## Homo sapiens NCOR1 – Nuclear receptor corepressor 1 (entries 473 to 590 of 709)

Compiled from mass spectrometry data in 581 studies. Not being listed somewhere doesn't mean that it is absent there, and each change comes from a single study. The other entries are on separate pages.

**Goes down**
- EBV infection (28 days) vs uninfected — primary B cells isolated from human peripheral blood and cultured — 1.9-fold (n=3)
- cortical organoids (IDMA medium) vs undifferentiated iPSCs — 10-week cortical organoids differentiated from human induced pluripotent stem cells vs human induced pluripotent stem cells (UCLiOO017-A-1 line) — 2.4-fold (n=3)
- 5 µM FRB44 vs untreated — patient-derived GNS166 glioma stem cells cultured as adherent neural stem cell cultures — 2.1-fold (n=4)
- 5 µM FRB56 vs untreated — patient-derived GNS166 glioma stem cells cultured as adherent neural stem cell cultures — 2-fold (n=4)
- MRPS27 knockout vs wild type — human HEK293 cells — quantified only in wild-type (n=4)
- MRPS31 knockout vs wild type — human HEK293 cells — quantified only in wild-type (n=4)
- Orf9b expression vs mock, in TOM70 knockdown cells — human HEK293 cells grown on glucose medium — quantified only in TOM70 KD mock (n=4)
- hypoxia (1% O2, 1 week) vs normoxia (21% O2) — human HEK293 wild-type cells — 1.5-fold (n=3)
- MG132 vs DMSO in cysteine-free medium — human HEK293T cells — 1.8-fold (n=4)
- Zika virus infection vs mock, in empty-vector control cells — human Huh7.5 hepatoma cells transduced with lentivirus — 2.4-fold (n=4)
- dengue virus 2 infection vs mock, in empty-vector control cells — human Huh7.5 hepatoma cells transduced with lentivirus — 3-fold (n=5)
- day 2 vs day 0 of neuronal differentiation — H9 human embryonic stem cells differentiating into induced neurons by NGN2 induction — 1.3-fold (n=2)
- day 60 vs day 5 of maturation, wild type — human iPSC-derived cardiomyocytes — 4.5-fold (n=3)
- day 28 of neuronal differentiation vs undifferentiated iPSCs — human KOLF2.1J iPSCs differentiated into neurons in culture — 1.5-fold (n=5)
- heat shock (0 h recovery) vs mock shock — NP-40-soluble proteins of human K562 cells — 1.5-fold (n=3)
- heat shock (1 h recovery) vs mock shock — NP-40-soluble proteins of human K562 cells — 1.4-fold (n=3)
- differentiation day 3 (72 h) vs proliferating myoblasts (day -1) — immortalized human KM155C25 skeletal muscle satellite cells — 1.3-fold (n=3)
- compound T (48 h) vs DMSO — human LNCaP cells — 1.6-fold (n=3)
- classical Hodgkin lymphoma cells vs small lymphocytic lymphoma cells — laser-microdissected cells from FFPE lymph node tissue of a patient with composite lymphoma — 2.3-fold (n=4, technical repeats)
- palbociclib (7 days) vs DMSO, in serum-containing medium — human MDA-MB-231 breast cancer cells — 1.8-fold (n=2)
- palbociclib (7 days) vs DMSO, serum-free medium for the last 24 h — human MDA-MB-231 breast cancer cells — 1.8-fold (n=3)
- TR-57 (150 nM, 48 h) vs DMSO vehicle — human MDA-MB-231 triple-negative breast cancer cells — 1.5-fold (n=11)
- MDA-MB-231 triple-negative breast cancer cells vs non-tumorigenic MCF-10A cells — human MDA-MB-231 breast cancer cells vs human MCF-10A breast epithelial cells — 1.6-fold (n=9)
- radioresistant vs parental (radiosensitive) — human MDA-MB-231 triple-negative breast cancer cells — 2.2-fold (n=3)
- YX968 (0.05 µM, 3 h) vs DMSO — human MM1.S multiple myeloma cells — 1.6-fold (n=2)
- day 18 vs day 0 of neuronal induction, 2D culture — human ReNcell neural stem cells differentiated into neurons — 1.5-fold (n=2)
- day 8 vs day 0 of neuronal induction, 3D culture — human ReNcell neural stem cells differentiated into neurons — 1.3-fold (n=2)
- day 18 vs day 0 of neuronal induction, 3D culture — human ReNcell neural stem cells differentiated into neurons — 1.7-fold (n=2)
- palbociclib 6 days vs 2 days — human RPE1 cells arrested in G1 with palbociclib — 1.4-fold (n=3)
- enlarged cells vs contact-inhibited cells, both in palbociclib for 6 days — human RPE1 cells arrested in G1 with palbociclib — 1.6-fold (n=3)
- differentiated vs undifferentiated, wild type — human SH-SY5Y neuroblastoma cells — 1.6-fold (n=3)
- differentiation for 10 days vs undifferentiated, wild type — human SH-SY5Y neuroblastoma cells — 1.8-fold (n=3)
- MZ1-resistant vs parental — human SUM159 breast cancer cells — 1.5-fold (n=4)
- Semliki Forest virus infection vs mock — human THP-1 cells — 2.6-fold (n=4)
- PMA-differentiated M0 macrophages vs undifferentiated THP-1 monocytes — PMA-differentiated human THP-1 macrophages vs human THP-1 cells — 1.5-fold (n=3)
- temozolomide for 6 days vs untreated — human U251 glioblastoma cells under continuous temozolomide treatment — 1.5-fold (n=5)
- H2O2 (60 min) vs untreated — chromatin fraction of human U2OS cells — 2-fold (n=4)
- TBXT-inhibiting DARPin D4 vs control DARPin E3_5, both with IGFBP3 knockout — human UM-Chor1 chordoma cells expressing Cas9 — quantified only in IGFBP3 KO (n=3)
- aging vs control — human WI-38 fibroblast cells — 1.4-fold

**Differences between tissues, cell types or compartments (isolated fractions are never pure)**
- nucleus vs cytosol, resting cells — Homo sapiens CD4+ T cells — 3.1-fold higher (n=3)
- epithelium overlying fibroblastic foci vs IPF alveoli — laser-capture microdissected formalin-fixed lung tissue from humans — 1.8-fold lower (n=11)
- fibroblastic foci vs IPF alveoli — laser-capture microdissected formalin-fixed lung tissue from humans — 7.3-fold lower (n=12)
- foreskin fibroblasts vs HS980 embryonic stem cells — Homo sapiens — 1.3-fold higher (n=3)
- nuclear vs cytoplasmic fraction, mock-infected — Homo sapiens foreskin fibroblasts — 5.2-fold higher (n=3)
- immortalized HCMEC/D3 cells vs primary HBMVEC — Homo sapiens — 1.7-fold higher (n=3)
- nuclear fraction vs cytoplasmic fraction — Homo sapiens HEK293F cells — 18-fold higher (n=4)
- microsomes vs cell lysate — human HEK293T cells expressing cleavable epitope-tagged REEP5 — 1.5-fold lower (n=3)
- HT-29 cells vs iPSCs — Homo sapiens — 1.7-fold higher (n=3)
- nucleus vs whole cell input — human neural stem cells — 1.9-fold higher (n=4)
- nucleus vs cytosol — human neural stem cells — 2-fold higher (n=4)
- RKO cells vs iPSCs — Homo sapiens — 2.9-fold lower (n=3)

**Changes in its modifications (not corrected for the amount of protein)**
- K1184 acetylation (O75376): HDAC3 knockout with catalytically inactive HDAC3 vs wild type — human HAP1 cells — 2.1-fold higher (n=3)
- K1345 acetylation (O75376): MS-275 (3 µM, 6 h) vs untreated — human HAP1 cells — 1.4-fold lower (n=3)
- K1345 acetylation (O75376): MS-275 (3 µM, 24 h) vs untreated — human HAP1 cells — 1.5-fold lower (n=3)
- K1412 acetylation (O75376): MS-275 (3 µM, 6 h) vs untreated — human HAP1 cells — 6.2-fold higher (n=3)
- K1412 acetylation (O75376): MS-275 (3 µM, 24 h) vs untreated — human HAP1 cells — 8.2-fold higher (n=3)
- K1412 acetylation (O75376): catalytically inactive HDAC3 transgene vs wild type — human HAP1 cells — 3.8-fold higher (n=3)
- K1412 acetylation (O75376): HDAC3 knockout with catalytically inactive HDAC3 vs wild type — human HAP1 cells — 5.2-fold higher (n=3)
- K1945 acetylation (O75376): MS-275 (3 µM, 6 h) vs untreated — human HAP1 cells — 2-fold higher (n=3)
- K1945 acetylation (O75376): MS-275 (3 µM, 24 h) vs untreated — human HAP1 cells — 2.2-fold higher (n=3)
- K1945 acetylation (O75376): catalytically inactive HDAC3 transgene vs wild type — human HAP1 cells — 3.7-fold higher (n=3)
- K1945 acetylation (O75376): HDAC3 knockout with catalytically inactive HDAC3 vs wild type — human HAP1 cells — 3-fold higher (n=3)
- K2323 acetylation (O75376): MS-275 (3 µM, 24 h) vs untreated — human HAP1 cells — 2-fold higher (n=3)
- K2323 acetylation (O75376): HDAC3 knockout with catalytically inactive HDAC3 vs wild type — human HAP1 cells — 2.1-fold higher (n=3)
- K852 acetylation (O75376): MS-275 (3 µM, 6 h) vs untreated — human HAP1 cells — 1.3-fold higher (n=3)
- K852 acetylation (O75376): MS-275 (3 µM, 24 h) vs untreated — human HAP1 cells — 1.4-fold higher (n=3)
- K852 acetylation (O75376): catalytically inactive HDAC3 transgene vs wild type — human HAP1 cells — 2.8-fold higher (n=3)
- K852 acetylation (O75376): HDAC3 knockout with catalytically inactive HDAC3 vs wild type — human HAP1 cells — 3.3-fold higher (n=3)
- S1018 phosphorylation (A0A088AWL3): DYRK1A(WT)-SFB overexpression vs parental — human RPE-1 retinal pigment epithelial cells — 1.9-fold lower (n=4)
- S1018 phosphorylation (A0A088AWL3): kinase-dead DYRK1A(K188R)-SFB vs wild-type DYRK1A-SFB overexpression — human RPE-1 retinal pigment epithelial cells — 1.7-fold higher (n=4)
- S1111 phosphorylation (O75376): MRTX1257 (24 h) vs DMSO — human NCI-H358 lung cancer cells — 1.4-fold higher (n=4)
- S1111 phosphorylation (O75376): MRTX1257 (72 h) vs DMSO — human NCI-H358 lung cancer cells — 1.3-fold higher (n=4)
- S1111 phosphorylation (O75376): 4 days vs 0 min of differentiation — human pluripotent stem cells differentiating into cerebral organoids — 1.5-fold higher (n=4)
- S1111 phosphorylation (O75376): 8 days vs 0 min of differentiation — human pluripotent stem cells differentiating into cerebral organoids — 1.4-fold higher (n=4)
- S1195 phosphorylation (O75376): cisplatin for 24 h vs untreated, V5-CT45 cells — human OVCAR5 ovarian cancer cells — 4.1-fold lower (n=4)
- S1195 phosphorylation (O75376): copanlisib plus subasumstat (24 h) vs vehicle control (24 h) — human pancreatic ductal adenocarcinoma cells — 1.7-fold lower (n=3)
- S1195 phosphorylation (O75376): 4 days vs 0 min of differentiation — human pluripotent stem cells differentiating into cerebral organoids — 1.6-fold higher (n=4)
- S1195 phosphorylation (O75376): 8 days vs 0 min of differentiation — human pluripotent stem cells differentiating into cerebral organoids — 1.3-fold higher (n=4)
- S1196 phosphorylation (O75376): copanlisib plus subasumstat (24 h) vs vehicle control (24 h) — human pancreatic ductal adenocarcinoma cells — 1.6-fold lower (n=3)
- S1196 phosphorylation (O75376): okadaic acid vs untreated — human retinal pigment epithelial cells — 1.6-fold lower (n=3)
- S1196 phosphorylation (O75376): 4 days vs 0 min of differentiation — human pluripotent stem cells differentiating into cerebral organoids — 1.6-fold higher (n=4)
- S1196 phosphorylation (O75376): LB-100 (4 µM, 12 h) vs untreated — human SW-480 colorectal adenocarcinoma cells — 1.6-fold lower (n=4)
- S1234 phosphorylation (O75376): 1 day vs 0 min of differentiation — human pluripotent stem cells differentiating into cerebral organoids — 1.3-fold higher (n=4)
- S1234 phosphorylation (O75376): 4 days vs 0 min of differentiation — human pluripotent stem cells differentiating into cerebral organoids — 1.9-fold higher (n=4)
- S1234 phosphorylation (O75376): 8 days vs 0 min of differentiation — human pluripotent stem cells differentiating into cerebral organoids — 2-fold higher (n=4)
- S1246 phosphorylation (O75376): 30 min anti-IgM stimulation vs unstimulated, both with DMSO solvent — human BL-2 Burkitt lymphoma cells — 1.4-fold higher (n=2)
- S1263 phosphorylation (O75376): 30 min anti-IgM stimulation vs unstimulated, both with DMSO solvent — human BL-2 Burkitt lymphoma cells — 2.2-fold lower (n=2)
- S1263 phosphorylation (O75376): 10% serum (10 min) vs untreated — human cardiac myocytes (HCM) in culture — 2.4-fold lower (n=4)
- S1263 phosphorylation (O75376): MRTX1257 (24 h) vs DMSO — human NCI-H358 lung cancer cells — 1.4-fold higher (n=4)
- S1281 phosphorylation (O75376): 30 min anti-IgM stimulation vs unstimulated, both with DMSO solvent — human BL-2 Burkitt lymphoma cells — 2.3-fold lower (n=2)
- S1281 phosphorylation (O75376): cisplatin for 24 h vs untreated, V5-CT45 cells — human OVCAR5 ovarian cancer cells — 2.7-fold lower (n=4)
- S1281 phosphorylation (O75376): vvDD-IL2 vaccinia virus infection vs mock — human PANC-1 pancreatic carcinoma cells — 1.7-fold lower (n=4)
- S1281 phosphorylation (O75376): 4 days vs 0 min of differentiation — human pluripotent stem cells differentiating into cerebral organoids — 2-fold higher (n=4)
- S1281 phosphorylation (O75376): 8 days vs 0 min of differentiation — human pluripotent stem cells differentiating into cerebral organoids — 2-fold higher (n=4)
- S1284 phosphorylation (O75376): MRTX1257 (24 h) vs DMSO — human NCI-H358 lung cancer cells — 1.4-fold higher (n=4)
- S1379 phosphorylation (A0A088AWL3): DYRK1A(WT)-SFB overexpression vs parental — human RPE-1 retinal pigment epithelial cells — 2-fold lower (n=4)
- S1379 phosphorylation (A0A088AWL3): kinase-dead DYRK1A(K188R)-SFB vs wild-type DYRK1A-SFB overexpression — human RPE-1 retinal pigment epithelial cells — 1.7-fold higher (n=4)
- S140 phosphorylation (O75376): 10% serum (10 min) vs untreated — human BT-474 cells — 4.1-fold higher (n=4)
- S1450 phosphorylation (O75376): 10% serum (10 min) vs untreated — human ML-1 cells — 6.9-fold higher (n=4)
- S1472 phosphorylation (O75376): 10% serum (10 min) vs untreated — human DLD-1 cells — 1.6-fold higher (n=4)
- S1472 phosphorylation (O75376): MRTX1257 (24 h) vs DMSO — human NCI-H358 lung cancer cells — 2-fold higher (n=4)
- S1472 phosphorylation (O75376): 4 days vs 0 min of differentiation — human pluripotent stem cells differentiating into cerebral organoids — 2-fold higher (n=4)
- S1472 phosphorylation (O75376): 8 days vs 0 min of differentiation — human pluripotent stem cells differentiating into cerebral organoids — 1.9-fold higher (n=4)
- S1472 phosphorylation (O75376): LB-100 (4 µM, 12 h) vs untreated — human SW-480 colorectal adenocarcinoma cells — 1.6-fold lower (n=4)
- S1472 phosphorylation (O75376): hypoxia and glucose deprivation vs normoxia and glucose-replete — human T24 bladder cancer cells — 2.3-fold lower (n=3)
- S1533 phosphorylation (O75376): 10% serum (10 min) vs untreated — human cardiac myocytes (HCM) in culture — 2.7-fold lower (n=4)
- S1533 phosphorylation (O75376): MRTX1257 (24 h) vs DMSO — human NCI-H358 lung cancer cells — 1.3-fold higher (n=4)
- S1533 phosphorylation (O75376): 10% serum (10 min) vs untreated — human ML-1 cells — 2.7-fold lower (n=4)
- S1533 phosphorylation (O75376): 8 days vs 0 min of differentiation — human pluripotent stem cells differentiating into cerebral organoids — 1.5-fold higher (n=4)
- S1543 phosphorylation (O75376): additional 10% serum (10 min) vs untreated — human SU-DHL-4 cells — 270-fold lower (n=4)
- S158 phosphorylation (O75376): MRTX1257 (24 h) vs DMSO — human NCI-H358 lung cancer cells — 1.7-fold higher (n=4)
- S158 phosphorylation (O75376): overnight delay vs direct processing, both snap-frozen — mononuclear cells from acute myeloid leukemia patient blood, snap-frozen — 5.9-fold lower (n=2)
- S158 phosphorylation (O75376): FGF4 (1 h) vs untreated — human MCF-7 breast cancer cells — 3-fold lower (n=3)
- S158 phosphorylation (O75376): MRTX1257 (24 h) vs DMSO — human MIA PaCa-2 pancreatic cancer cells — 1.8-fold higher (n=4)
- S158 phosphorylation (O75376): cisplatin for 24 h vs untreated, V5 control cells — human OVCAR5 ovarian cancer cells — 2.9-fold higher (n=4)
- S158 phosphorylation (O75376): cisplatin for 24 h vs untreated, V5-CT45 cells — human OVCAR5 ovarian cancer cells — 2.3-fold higher (n=4)
- S158 phosphorylation (O75376): DYRK1B-SFB overexpression (doxycycline, 36 h) vs DYRK1B control line — human RPE1 epithelial cells — 1.3-fold higher (n=2)
- S158 phosphorylation (O75376): MRTX1257 (24 h) vs DMSO — human SW837 colorectal cancer cells — 1.4-fold higher (n=4)